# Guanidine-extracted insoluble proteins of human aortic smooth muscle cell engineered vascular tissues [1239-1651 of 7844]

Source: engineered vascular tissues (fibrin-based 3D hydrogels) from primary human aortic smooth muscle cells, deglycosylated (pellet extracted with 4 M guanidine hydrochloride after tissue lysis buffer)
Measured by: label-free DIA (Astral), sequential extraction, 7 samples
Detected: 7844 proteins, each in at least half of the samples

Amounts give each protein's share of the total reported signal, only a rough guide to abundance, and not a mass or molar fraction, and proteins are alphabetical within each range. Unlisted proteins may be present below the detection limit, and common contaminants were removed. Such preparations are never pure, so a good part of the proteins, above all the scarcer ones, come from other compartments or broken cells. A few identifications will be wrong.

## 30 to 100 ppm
Gene	Description	Known location
ABCC1	Multidrug resistance-associated protein 1	cell membrane and basolateral cell membrane
ABCF2	ATP-binding cassette sub-family F member 2	
ABHD11	sn-1-specific diacylglycerol lipase ABHD11	mitochondrion
ACAA2	3-ketoacyl-CoA thiolase, mitochondrial	mitochondrion
ACBD3	Golgi resident protein GCP60	Golgi and mitochondrion
ACOT1	Acyl-coenzyme A thioesterase 1	cytoplasm and cytosol
ACOT8	Acyl-coenzyme A thioesterase 8	peroxisome
ACSL1	Long-chain-fatty-acid--CoA ligase 1	mitochondrion and peroxisome
ACY1	Aminoacylase-1	cytoplasm
ADAMTSL4	ADAMTS-like protein 4	secreted and extracellular space
ADD3	Gamma-adducin	cytoplasm and cytoskeleton
ADH1B	All-trans-retinol dehydrogenase [NAD(+)] ADH1B	cytoplasm
ADRM1	Proteasomal ubiquitin receptor ADRM1	cytoplasm and nucleus
AFG3L2	Mitochondrial inner membrane m-AAA protease component AFG3L2	mitochondrion
AGRN	Agrin	secreted and extracellular space
AIDA	Axin interactor, dorsalization-associated protein	
AIFM1	Apoptosis-inducing factor 1, mitochondrial	mitochondrion and cytoplasm
AIP	AH receptor-interacting protein	cytoplasm
AKR1C2	Aldo-keto reductase family 1 member C2	cytoplasm and cytosol
ALDH1B1	Aldehyde dehydrogenase X, mitochondrial	mitochondrion
ALDH4A1	Delta-1-pyrroline-5-carboxylate dehydrogenase, mitochondrial	mitochondrion
ALDH6A1	Methylmalonate-semialdehyde/malonate-semialdehyde dehydrogenase [acylating], mitochondrial	mitochondrion
AMPD2	AMP deaminase 2	
ANGPTL2	Angiopoietin-related protein 2	secreted
ANO10	Anoctamin-10	cell membrane
AP1G1	AP-1 complex subunit gamma-1	Golgi and cytoplasmic vesicle
AP1M1	AP-1 complex subunit mu-1	cytoplasmic vesicle and clathrin-coated vesicle membrane
AP3M1	AP-3 complex subunit mu-1	Golgi and cytoplasmic vesicle membrane
ARGLU1	Arginine and glutamate-rich protein 1	nucleus and chromosome
ARHGAP35	Rho GTPase-activating protein 35	cytoplasm and cytoskeleton
ARL8A	ADP-ribosylation factor-like protein 8A	late endosome membrane and lysosome
ARMCX1	Armadillo repeat-containing X-linked protein 1	mitochondrion
ARPC1A	Actin-related protein 2/3 complex subunit 1A	cytoplasm and cytoskeleton
ATP13A1	Endoplasmic reticulum transmembrane helix translocase	endoplasmic reticulum
ATP2B1	Plasma membrane calcium-transporting ATPase 1	cell membrane and basolateral cell membrane
ATP5PD	ATP synthase peripheral stalk subunit d, mitochondrial	mitochondrion
ATP6V1C1	V-type proton ATPase subunit C 1	cytoplasmic vesicle and secretory vesicle
B2M	Beta-2-microglobulin	secreted and cell surface
BCAT1	Branched-chain-amino-acid aminotransferase, cytosolic	cytoplasm
BCKDHA	2-oxoisovalerate dehydrogenase subunit alpha, mitochondrial	mitochondrion
BMP1	Bone morphogenetic protein 1	Golgi and secreted
C11orf68	UPF0696 protein C11orf68	
CARHSP1	Calcium-regulated heat-stable protein 1	cytoplasm and p-body
CBR3	Carbonyl reductase [NADPH] 3	cytoplasm
CBX3	Chromobox protein homolog 3	nucleus
CBX5	Chromobox protein homolog 5	nucleus and chromosome
CCDC80	Coiled-coil domain-containing protein 80	secreted and extracellular space
CD44	CD44 antigen	cell membrane and cell projection
CDC42BPA	Serine/threonine-protein kinase MRCK alpha	cytoplasm and cell projection
CDC42BPB	Serine/threonine-protein kinase MRCK beta	cytoplasm and cell membrane
CDIPT	CDP-diacylglycerol--inositol 3-phosphatidyltransferase	endoplasmic reticulum and cell membrane
CEP170	Centrosomal protein of 170 kDa	cytoplasm and cytoskeleton
CFH	Complement factor H	secreted
CHERP	Calcium homeostasis endoplasmic reticulum protein	cytoplasm and perinuclear region
CHMP2A	Charged multivesicular body protein 2a	late endosome membrane and nucleus
CIRBP	Cold-inducible RNA-binding protein	nucleus and nucleoplasm
CLCN7	H(+)/Cl(-) exchange transporter 7	lysosome
CLTA	Clathrin light chain A	cytoplasmic vesicle membrane and membrane
CNN2	Calponin-2	
CNRIP1	CB1 cannabinoid receptor-interacting protein 1	
COL4A6	Collagen alpha-6(IV) chain	secreted and extracellular space
COPG2	Coatomer subunit gamma-2	cytoplasm and cytosol
COPS5	COP9 signalosome complex subunit 5	cytoplasm and cytosol
COPS6	COP9 signalosome complex subunit 6	nucleus and cytoplasm
COPZ2	Coatomer subunit zeta-2	cytoplasm and endoplasmic reticulum
CORO2B	Coronin-2B	cytoplasm and cytoskeleton
CPN2	Carboxypeptidase N subunit 2	secreted
CRK	Adapter molecule crk	cytoplasm and cell membrane
CSE1L	Exportin-2	cytoplasm and nucleus
CSNK1A1	Casein kinase I isoform alpha	cytoplasm and cytoskeleton
CSNK2A1	Casein kinase II subunit alpha	nucleus
CTSL	Procathepsin L	lysosome and apical cell membrane
CUL4B	Cullin-4B	cytoplasm and nucleus
DCTD	Deoxycytidylate deaminase	
DCTN4	Dynactin subunit 4	cytoplasm and cytoskeleton
DDB1	DNA damage-binding protein 1	cytoplasm and nucleus
DDB2	DNA damage-binding protein 2	nucleus and chromosome
DDX19A	ATP-dependent RNA helicase DDX19A	cytoplasm and nucleus
DDX24	ATP-dependent RNA helicase DDX24	cytoplasm and nucleus
DDX54	ATP-dependent RNA helicase DDX54	nucleus and nucleolus
DECR2	Peroxisomal 2,4-dienoyl-CoA reductase [(3E)-enoyl-CoA-producing]	peroxisome
DHCR7	7-dehydrocholesterol reductase	endoplasmic reticulum
DHRS4	Dehydrogenase/reductase SDR family member 4	peroxisome and nucleus
DHX8	ATP-dependent RNA helicase DHX8	nucleus
DNAJA3	DnaJ homolog subfamily A member 3, mitochondrial	mitochondrion and cytoplasm
DNAJB1	DnaJ homolog subfamily B member 1	cytoplasm and nucleus
DNAJB11	DnaJ homolog subfamily B member 11	endoplasmic reticulum
DNAJB4	DnaJ homolog subfamily B member 4	cytoplasm and cell membrane
DNAJC30	DnaJ homolog subfamily C member 30, mitochondrial	mitochondrion
DNPEP	Aspartyl aminopeptidase	cytoplasm
DRG1	Developmentally-regulated GTP-binding protein 1	nucleus and cytoplasm
DRG2	Developmentally-regulated GTP-binding protein 2	nucleus and cytoplasm
DTYMK	Thymidylate kinase	
DUSP3	Dual specificity protein phosphatase 3	nucleus and cytoplasm
EHD4	EH domain-containing protein 4	early endosome membrane and recycling endosome membrane
EIF1AX	Eukaryotic translation initiation factor 1A, X-chromosomal	cytoplasm
EIF1AY	Eukaryotic translation initiation factor 1A, Y-chromosomal	cytoplasm
EIF2A	Eukaryotic translation initiation factor 2A	
EIF4H	Eukaryotic translation initiation factor 4H	cytoplasm and perinuclear region
EIF5	Eukaryotic translation initiation factor 5	cytoplasm
EIF5B	Eukaryotic translation initiation factor 5B	cytoplasm
ELMO2	Engulfment and cell motility protein 2	cytoplasm and cytosol
ELOB	Elongin-B	nucleus
EMC2	ER membrane protein complex subunit 2	endoplasmic reticulum
EMD	Emerin	nucleus
ENAH	Protein enabled homolog	cytoplasm and cytoskeleton
EPDR1	Mammalian ependymin-related protein 1	lysosome and secreted
EXOC2	Exocyst complex component 2	midbody and midbody ring
FAHD2A	Oxaloacetate tautomerase FAHD2A, mitochondrial	mitochondrion
FAM98B	Protein FAM98B	nucleus and cytoplasm
FERMT3	Fermitin family homolog 3	cell projection and podosome
FIP1L1	Pre-mRNA 3'-end-processing factor FIP1	nucleus
FKBP1A	Peptidyl-prolyl cis-trans isomerase FKBP1A	cytoplasm and cytosol
FKBP3	Peptidyl-prolyl cis-trans isomerase FKBP3	nucleus
FKRP	Ribitol 5-phosphate transferase FKRP	Golgi and secreted
FMOD	Fibromodulin	secreted and extracellular space
FUS	RNA-binding protein FUS	nucleus
FYCO1	FYVE and coiled-coil domain-containing protein 1	cytoplasmic vesicle and autophagosome
GALK1	Galactokinase	
GCDH	Glutaryl-CoA dehydrogenase, mitochondrial	mitochondrion
GCN1	Stalled ribosome sensor GCN1	cytoplasm
GLG1	Golgi apparatus protein 1	Golgi and cytoplasm
GLMP	Glycosylated lysosomal membrane protein	lysosome
GLYR1	Cytokine-like nuclear factor N-PAC	nucleus and chromosome
GNAQ	Guanine nucleotide-binding protein G(q) subunit alpha	cell membrane and Golgi
GNG12	Guanine nucleotide-binding protein G(I)/G(S)/G(O) subunit gamma-12	cell membrane
GNL1	Guanine nucleotide-binding protein-like 1	
GOLGA2	Golgin subfamily A member 2	Golgi and endoplasmic reticulum
GOPC	Golgi-associated PDZ and coiled-coil motif-containing protein	cytoplasm and Golgi
GPX8	Probable glutathione peroxidase 8	membrane
GULP1	PTB domain-containing engulfment adapter protein 1	cytoplasm
GYS1	Glycogen [starch] synthase, muscle	
H1-3	Histone H1.3	nucleus and chromosome
H6PD	GDH/6PGL endoplasmic bifunctional protein	endoplasmic reticulum
HACD3	Very-long-chain (3R)-3-hydroxyacyl-CoA dehydratase 3	endoplasmic reticulum
HCFC1	Host cell factor 1	cytoplasm and nucleus
HDAC2	Histone deacetylase 2	nucleus and cytoplasm
HDGFL3	Hepatoma-derived growth factor-related protein 3	nucleus
HINT2	Adenosine 5'-monophosphoramidase HINT2	mitochondrion
HLA-B	HLA class I histocompatibility antigen, B alpha chain	cell membrane and endoplasmic reticulum
HMCN1	Hemicentin-1	secreted and extracellular space
HMGCL	Hydroxymethylglutaryl-CoA lyase, mitochondrial	mitochondrion and peroxisome
HSPA13	Heat shock 70 kDa protein 13	microsome and endoplasmic reticulum
HUWE1	E3 ubiquitin-protein ligase HUWE1	cytoplasm and nucleus
IDH3G	Isocitrate dehydrogenase [NAD] subunit gamma, mitochondrial	mitochondrion
IGF2BP1	Insulin-like growth factor 2 mRNA-binding protein 1	nucleus and cytoplasm
IKBIP	Inhibitor of nuclear factor kappa-B kinase-interacting protein	endoplasmic reticulum
INF2	Inverted formin-2	cytoplasm and perinuclear region
ISG15	Ubiquitin-like protein ISG15	cytoplasm and secreted
ISOC2	Isochorismatase domain-containing protein 2	cytoplasm and nucleus
ITPR2	Inositol 1,4,5-trisphosphate-gated calcium channel ITPR2	endoplasmic reticulum and cytoplasmic vesicle
JUP	Junction plakoglobin	cell junction and adherens junction
KHSRP	Far upstream element-binding protein 2	nucleus and cytoplasm
KIF2A	Kinesin-like protein KIF2A	cytoplasm and cytoskeleton
KLC1	Kinesin light chain 1	cell projection and growth cone
KRT19	Keratin, type I cytoskeletal 19	
KYAT3	Kynurenine--oxoglutarate transaminase 3	
LACTB	Serine beta-lactamase-like protein LACTB, mitochondrial	mitochondrion
LARP1	La-related protein 1	cytoplasm and cytoplasmic granule
LGALSL	Galectin-related protein	
LGMN	Legumain	lysosome
LMO7	LIM domain only protein 7	
LNPEP	Leucyl-cystinyl aminopeptidase	cell membrane and secreted
LOXL1	Lysyl oxidase homolog 1	secreted and extracellular space
LSS	Lanosterol synthase	endoplasmic reticulum
LTBP2	Latent-transforming growth factor beta-binding protein 2	secreted and extracellular space
LUC7L	Putative RNA-binding protein Luc7-like 1	
LUC7L3	Luc7-like protein 3	nucleus
LYPLA1	Acyl-protein thioesterase 1	cytoplasm and cell membrane
MAK16	Protein MAK16 homolog	nucleus and nucleolus
MAN2B2	Epididymis-specific alpha-mannosidase	secreted
MAP1S	Microtubule-associated protein 1S	nucleus and cytoplasm
MAP7D1	MAP7 domain-containing protein 1	cytoplasm and cytoskeleton
MAPK3	Mitogen-activated protein kinase 3	cytoplasm and nucleus
MAT2B	Methionine adenosyltransferase 2 subunit beta	
MCTS1	Malignant T-cell-amplified sequence 1	cytoplasm
METAP1	Methionine aminopeptidase 1	cytoplasm
MICAL2	[F-actin]-monooxygenase MICAL2	nucleus and cytoplasm
MRE11	Double-strand break repair protein MRE11	nucleus and chromosome
MRPL1	Large ribosomal subunit protein uL1m	mitochondrion
MRPL13	Large ribosomal subunit protein uL13m	mitochondrion
MRPL15	Large ribosomal subunit protein uL15m	mitochondrion
MRPL19	Large ribosomal subunit protein bL19m	mitochondrion
MRPL2	Large ribosomal subunit protein uL2m	mitochondrion
MRPL22	Large ribosomal subunit protein uL22m	mitochondrion
MRPL37	Large ribosomal subunit protein mL37	mitochondrion
MRPL45	Large ribosomal subunit protein mL45	mitochondrion
MRPS11	Small ribosomal subunit protein uS11m	mitochondrion
MRPS15	Small ribosomal subunit protein uS15m	mitochondrion
MRPS22	Small ribosomal subunit protein mS22	mitochondrion
MRPS34	Small ribosomal subunit protein mS34	mitochondrion
MRPS35	Small ribosomal subunit protein mS35	mitochondrion
MRPS9	Small ribosomal subunit protein uS9m	mitochondrion
MTCH1	Mitochondrial carrier homolog 1	mitochondrion
MTPN	Myotrophin	cytoplasm and nucleus
MVD	Diphosphomevalonate decarboxylase	cytoplasm
MXRA8	Matrix remodeling-associated protein 8	cell membrane and cell junction
MYADM	Myeloid-associated differentiation marker	membrane
MYG1	MYG1 exonuclease	nucleus and nucleoplasm
MYO18A	Unconventional myosin-XVIIIa	Golgi and cytoplasm
MYO5A	Unconventional myosin-Va	
MYO6	Unconventional myosin-VI	Golgi and nucleus
MYO9B	Unconventional myosin-IXb	cytoplasm and cell cortex
NADSYN1	Glutamine-dependent NAD(+) synthetase	
NAP1L4	Nucleosome assembly protein 1-like 4	nucleus and cytoplasm
NDUFS6	NADH dehydrogenase [ubiquinone] iron-sulfur protein 6, mitochondrial	mitochondrion
NDUFV2	NADH dehydrogenase [ubiquinone] flavoprotein 2, mitochondrial	mitochondrion
NEK7	Serine/threonine-protein kinase Nek7	nucleus and cytoplasm
NEMF	Ribosome quality control complex subunit NEMF	cytoplasm and cytosol
NFIX	Nuclear factor 1 X-type	nucleus
NNMT	Nicotinamide N-methyltransferase	cytoplasm
NRP1	Neuropilin-1	secreted and mitochondrion
NSA2	Ribosome biogenesis protein NSA2 homolog	nucleus and nucleolus
NSUN2	RNA cytosine C(5)-methyltransferase NSUN2	nucleus and nucleolus
NT5DC2	5'-nucleotidase domain-containing protein 2	cytoplasm
NUDC	Nuclear migration protein nudC	cytoplasm and cytoskeleton
NUP214	Nuclear pore complex protein Nup214	nucleus and nuclear pore complex
NUP62	Nuclear pore glycoprotein p62	nucleus and nuclear pore complex
NUP98	Nuclear pore complex protein Nup98-Nup96	nucleus and nuclear pore complex
OPA1	Dynamin-like GTPase OPA1, mitochondrial	mitochondrion
OSTF1	Osteoclast-stimulating factor 1	cytoplasm
PACS1	Phosphofurin acidic cluster sorting protein 1	Golgi
PAFAH1B3	Platelet-activating factor acetylhydrolase IB subunit alpha1	cytoplasm
PAICS	Bifunctional phosphoribosylaminoimidazole carboxylase/phosphoribosylaminoimidazole succinocarboxamide synthetase	
PALS2	Protein PALS2	membrane
PARK7	Parkinson disease protein 7	cell membrane and cytoplasm
PARVA	Alpha-parvin	cell junction and focal adhesion
PCK2	Phosphoenolpyruvate carboxykinase [GTP], mitochondrial	mitochondrion
PDCD6	Programmed cell death protein 6	endoplasmic reticulum and cytoplasmic vesicle
PDE3A	cGMP-inhibited 3',5'-cyclic phosphodiesterase 3A	membrane and cytoplasm
PDP1	[Pyruvate dehydrogenase [acetyl-transferring]]-phosphatase 1, mitochondrial	mitochondrion
PEA15	Astrocytic phosphoprotein PEA-15	cytoplasm
PES1	Pescadillo homolog	nucleus and nucleolus
PGM2	Phosphopentomutase	cytoplasm and cytosol
PI4K2A	Phosphatidylinositol 4-kinase type 2-alpha	Golgi and membrane raft
PICALM	Phosphatidylinositol-binding clathrin assembly protein	cell membrane and membrane
PIN1	Peptidyl-prolyl cis-trans isomerase NIMA-interacting 1	nucleus and cytoplasm
PLCD1	1-phosphatidylinositol 4,5-bisphosphate phosphodiesterase delta-1	
PLPBP	Pyridoxal phosphate homeostasis protein	
PLRG1	Pleiotropic regulator 1	nucleus
PMPCA	Mitochondrial-processing peptidase subunit alpha	mitochondrion
PNPT1	Polyribonucleotide nucleotidyltransferase 1, mitochondrial	cytoplasm and mitochondrion
POLDIP2	Polymerase delta-interacting protein 2	mitochondrion and nucleus
POLM	DNA-directed DNA/RNA polymerase mu	nucleus
POLR1C	DNA-directed RNA polymerases I and III subunit RPAC1	nucleus and nucleolus
POLR2C	DNA-directed RNA polymerase II subunit RPB3	nucleus
POLR3K	DNA-directed RNA polymerase III subunit RPC10	nucleus
POR	NADPH--cytochrome P450 reductase	endoplasmic reticulum
PPIC	Peptidyl-prolyl cis-trans isomerase C	cytoplasm
PPIH	Peptidyl-prolyl cis-trans isomerase H	nucleus and cytoplasm
PPIL1	Peptidyl-prolyl cis-trans isomerase-like 1	nucleus
PREP	Prolyl endopeptidase	cytoplasm
PRKACA	cAMP-dependent protein kinase catalytic subunit alpha	cytoplasm and cell membrane
PRKAG1	5'-AMP-activated protein kinase subunit gamma-1	
PRKCSH	Glucosidase 2 subunit beta	endoplasmic reticulum
PRPF38B	Pre-mRNA-splicing factor 38B	nucleus
PRRC1	Protein PRRC1	Golgi and cytoplasm
PSMA1	Proteasome subunit alpha type-1	cytoplasm and nucleus
PSMA5	Proteasome subunit alpha type-5	cytoplasm and nucleus
PSMA7	Proteasome subunit alpha type-7	cytoplasm and nucleus
PTK7	Inactive tyrosine-protein kinase 7	membrane and cell junction
PTPA	Serine/threonine-protein phosphatase 2A activator	cytoplasm and nucleus
PTPN11	Tyrosine-protein phosphatase non-receptor type 11	cytoplasm and nucleus
PTPN23	Tyrosine-protein phosphatase non-receptor type 23	nucleus and cytoplasm
PUF60	Poly(U)-binding-splicing factor PUF60	nucleus
PYCR3	Pyrroline-5-carboxylate reductase 3	cytoplasm
PYGL	Glycogen phosphorylase, liver form	cytoplasm and cytosol
QDPR	Dihydropteridine reductase	
RAB23	Ras-related protein Rab-23	cell membrane and cytoplasm
RAB31	Ras-related protein Rab-31	Golgi and early endosome
RAB32	Ras-related protein Rab-32	mitochondrion and cytoplasmic vesicle
RAB34	Ras-related protein Rab-34	cytoplasm and Golgi
RAB5B	Ras-related protein Rab-5B	cell membrane and early endosome membrane
RAB6D	Ras-related protein Rab-6D	
RAB9A	Ras-related protein Rab-9A	cell membrane and endoplasmic reticulum
RAD21	Double-strand-break repair protein rad21 homolog	nucleus and chromosome
RAE1	mRNA export factor RAE1	cytoplasm and nucleus
RANBP3	Ran-binding protein 3	cytoplasm and nucleus
RBM12	RNA-binding protein 12	nucleus
RBM15	RNA-binding protein 15	nucleus and nucleoplasm
RBM25	RNA-binding protein 25	nucleus and cytoplasm
RBM28	RNA-binding protein 28	nucleus and nucleolus
RHOG	Rho-related GTP-binding protein RhoG	cell membrane
RMDN1	Regulator of microtubule dynamics protein 1	cytoplasm and cytoskeleton
RND3	Rho-related GTP-binding protein RhoE	Golgi
ROCK1	Rho-associated protein kinase 1	cytoplasm and cytoskeleton
RPA1	Replication protein A 70 kDa DNA-binding subunit	nucleus and pml body
RPF1	Ribosome production factor 1	nucleus and nucleolus
RPL22L1	Ribosomal protein eL22-like	
RPS19	Small ribosomal subunit protein eS19	cytoplasm and nucleus
RRAGC	Ras-related GTP-binding protein C	cytoplasm and nucleus
RRP1	Ribosomal RNA processing protein 1 homolog A	nucleus and nucleolus
RRP9	U3 small nucleolar RNA-interacting protein 2	nucleus and nucleolus
RTCA	RNA 3'-terminal phosphate cyclase	nucleus and nucleoplasm
RUFY1	RUN and FYVE domain-containing protein 1	early endosome membrane
RUNX1	Runt-related transcription factor 1	nucleus
S100A10	Protein S100-A10	
SAMHD1	Deoxynucleoside triphosphate triphosphohydrolase SAMHD1	nucleus and chromosome
SCAMP3	Secretory carrier-associated membrane protein 3	membrane
SCAMP4	Secretory carrier-associated membrane protein 4	membrane
SCCPDH	Saccharopine dehydrogenase-like oxidoreductase	
SCFD1	Sec1 family domain-containing protein 1	cytoplasm and endoplasmic reticulum
SCYL1	N-terminal kinase-like protein	cytoplasm and cytoskeleton
SDF4	45 kDa calcium-binding protein	Golgi and cytoplasm
SEC16A	Protein transport protein Sec16A	endoplasmic reticulum and Golgi
SEC61B	Protein transport protein Sec61 subunit beta	endoplasmic reticulum
SEC62	Translocation protein SEC62	endoplasmic reticulum
SEH1L	Nucleoporin SEH1	chromosome and centromere
SELENOF	Selenoprotein F	endoplasmic reticulum
SEMA4C	Semaphorin-4C	postsynaptic density membrane and cytoplasmic vesicle
SERPINB1	Leukocyte elastase inhibitor	secreted and cytoplasm
SERPINB2	Plasminogen activator inhibitor 2	cytoplasm and secreted
SERPINB7	Serpin B7	cytoplasm
SERPINB8	Serpin B8	cytoplasm
SH3PXD2A	SH3 and PX domain-containing protein 2A	cytoplasm and cell projection
SH3PXD2B	SH3 and PX domain-containing protein 2B	cytoplasm and cell projection
SKIC2	Superkiller complex protein 2	nucleus and cytoplasm
SKIC3	Superkiller complex protein 3	cytoplasm and nucleus
SKIC8	Superkiller complex protein 8	nucleus and cytoplasm
SLC17A5	Sialin	basolateral cell membrane and cytoplasmic vesicle
SLC25A13	Electrogenic aspartate/glutamate antiporter SLC25A13, mitochondrial	mitochondrion
SLC25A4	ADP/ATP translocase 1	mitochondrion and membrane
SLC30A9	Proton-coupled zinc antiporter SLC30A9, mitochondrial	mitochondrion and nucleus
SLC35B2	Adenosine 3'-phospho 5'-phosphosulfate transporter 1	Golgi
SLK	STE20-like serine/threonine-protein kinase	cytoplasm
SLTM	SAFB-like transcription modulator	nucleus
SMARCA1	SWI/SNF-related matrix-associated actin-dependent regulator of chromatin subfamily A member 1	nucleus and chromosome
SMARCB1	SWI/SNF-related matrix-associated actin-dependent regulator of chromatin subfamily B member 1	nucleus
SMCHD1	Structural maintenance of chromosomes flexible hinge domain-containing protein 1	chromosome
SMPD1	Sphingomyelin phosphodiesterase	lysosome and lipid droplet
SMS	Spermine synthase	
SMU1	WD40 repeat-containing protein SMU1	cytoplasm and nucleus
SNRPB/SNRPN	Small nuclear ribonucleoprotein-associated proteins B and B'	cytoplasm and cytosol
SNRPF	Small nuclear ribonucleoprotein F	cytoplasm and cytosol
SNW1	SNW domain-containing protein 1	nucleus
SNX1	Sorting nexin-1	endosome membrane and Golgi
SNX17	Sorting nexin-17	cytoplasm and early endosome
SORBS3	Vinexin	cell junction and cytoplasm
SORD	Sorbitol dehydrogenase	mitochondrion and cell projection
SP140L	Nuclear body protein SP140-like protein	
SPCS3	Signal peptidase complex subunit 3	endoplasmic reticulum
SPTLC1	Serine palmitoyltransferase 1	endoplasmic reticulum
SRP54	Signal recognition particle subunit SRP54	nucleus and cytoplasm
SRPRB	Signal recognition particle receptor subunit beta	endoplasmic reticulum
SRPX	Sushi repeat-containing protein SRPX	cell surface
SRPX2	Sushi repeat-containing protein SRPX2	secreted and cytoplasm
SRRM1	Serine/arginine repetitive matrix protein 1	nucleus
SRRT	Serrate RNA effector molecule homolog	nucleus and nucleoplasm
SRSF4	Serine/arginine-rich splicing factor 4	nucleus
SRSF5	Serine/arginine-rich splicing factor 5	nucleus
ST13	Hsc70-interacting protein	cytoplasm
STAT3	Signal transducer and activator of transcription 3	cytoplasm and nucleus
STAU1	Double-stranded RNA-binding protein Staufen homolog 1	cytoplasm and rough endoplasmic reticulum
STK17A	Serine/threonine-protein kinase 17A	nucleus
STOM	Stomatin	cell membrane and cytoplasm
STOML2	Stomatin-like protein 2, mitochondrial	cell membrane and mitochondrion
STXBP1	Syntaxin-binding protein 1	cytoplasm and cytosol
SUGT1	Protein SGT1 homolog	cytoplasm and nucleus
SUN2	SUN domain-containing protein 2	nucleus and endosome membrane
SYNPO	Synaptopodin	cytoplasm and cytoskeleton
TAPBP	Tapasin	endoplasmic reticulum
TFRC	Transferrin receptor protein 1	cell membrane and melanosome
TGFB1I1	Transforming growth factor beta-1-induced transcript 1 protein	cell junction and focal adhesion
THOC2	THO complex subunit 2	nucleus and cytoplasm
THSD4	Thrombospondin type-1 domain-containing protein 4	secreted and extracellular space
TIMM44	Mitochondrial import inner membrane translocase subunit TIM44	mitochondrion
TIPRL	TIP41-like protein	cytoplasm
TJP1	Tight junction protein 1	cell membrane and cell junction
TMED2	Transmembrane emp24 domain-containing protein 2	cytoplasmic vesicle membrane and cytoplasmic vesicle
TMEM106B	Transmembrane protein 106B	late endosome membrane and lysosome
TMEM263	Transmembrane protein 263	membrane
TMEM33	Transmembrane protein 33	endoplasmic reticulum and melanosome
TMPO	Lamina-associated polypeptide 2, isoform alpha	nucleus and chromosome
TMT1A	Thiol S-methyltransferase TMT1A	lipid droplet and endoplasmic reticulum
TMTC3	Protein O-mannosyl-transferase TMTC3	membrane and endoplasmic reticulum
TMX3	Protein disulfide-isomerase TMX3	endoplasmic reticulum
TNFAIP6	Tumor necrosis factor-inducible gene 6 protein	secreted
TNIP2	TNFAIP3-interacting protein 2	cytoplasm and nucleus
TNKS1BP1	182 kDa tankyrase-1-binding protein	nucleus and cytoplasm
TOMM70	Mitochondrial import receptor subunit TOM70	mitochondrion
TPM2	Tropomyosin beta chain	cytoplasm and cytoskeleton
TRIM21	E3 ubiquitin-protein ligase TRIM21	cytoplasm and cytoplasmic vesicle
TRIP12	E3 ubiquitin-protein ligase TRIP12	nucleus and nucleoplasm
TRMT10C	tRNA methyltransferase 10 homolog C	mitochondrion
TSG101	Tumor susceptibility gene 101 protein	cytoplasm and early endosome membrane
TST	Thiosulfate sulfurtransferase	mitochondrion
TUBG1	Tubulin gamma-1 chain	cytoplasm and cytoskeleton
U2SURP	U2 snRNP-associated SURP motif-containing protein	nucleus
UACA	Uveal autoantigen with coiled-coil domains and ankyrin repeats	nucleus and cytoplasm
UAP1L1	UDP-N-acetylhexosamine pyrophosphorylase-like protein 1	
UBA2	SUMO-activating enzyme subunit 2	cytoplasm and nucleus
UBA6	Ubiquitin-like modifier-activating enzyme 6	
UBE2V1	Ubiquitin-conjugating enzyme E2 variant 1	nucleus
UBE2Z	Ubiquitin-conjugating enzyme E2 Z	cytoplasm and nucleus
UBLCP1	Ubiquitin-like domain-containing CTD phosphatase 1	nucleus
UBR4	E3 ubiquitin-protein ligase UBR4	cytoplasm and cytoskeleton
UBTF	Nucleolar transcription factor 1	nucleus and nucleolus
USP7	Ubiquitin carboxyl-terminal hydrolase 7	nucleus and cytoplasm
VAPA	Vesicle-associated membrane protein-associated protein A	endoplasmic reticulum and cell membrane
VPS16	Vacuolar protein sorting-associated protein 16 homolog	late endosome membrane and lysosome
WASL	Actin nucleation-promoting factor WASL	cytoplasm and cytoskeleton
WDR18	WD repeat-containing protein 18	nucleus and nucleolus
WDR43	WD repeat-containing protein 43	nucleus and nucleolus
WDR74	WD repeat-containing protein 74	nucleus and nucleolus
WDR77	Methylosome protein WDR77	nucleus and cytoplasm
XPNPEP3	Xaa-Pro aminopeptidase 3	mitochondrion and cytoplasm
XRN2	5'-3' exoribonuclease 2	nucleus and nucleolus
YBX3	Y-box-binding protein 3	cytoplasm and nucleus
YES1	Tyrosine-protein kinase Yes	cell membrane and cytoplasm
ZFHX3	Zinc finger homeobox protein 3	nucleus and cytoplasm
ZFYVE19	Abscission/NoCut checkpoint regulator	cytoplasm and cytoskeleton
ZNF148	Zinc finger protein 148	nucleus
ZNF207	BUB3-interacting and GLEBS motif-containing protein ZNF207	nucleus and chromosome